Coumarin

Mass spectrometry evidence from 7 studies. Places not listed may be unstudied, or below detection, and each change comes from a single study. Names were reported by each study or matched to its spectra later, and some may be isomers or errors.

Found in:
blood serum (Mus musculus): 2 studies
fruit (Eriobotrya japonica): 1 study
blood plasma (Homo sapiens): 1 study
saliva (Homo sapiens): 1 study
embryonic liver (Mus musculus): 1 study
embryonic cerebrospinal fluid (Mus musculus): 1 study
flag leaf (Oryza sativa): 1 study
leaf (Oryza sativa): 1 study

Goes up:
white-fleshed vs orange-fleshed cultivars [fruit flesh of loquat cultivars]: 1.7x (n=7)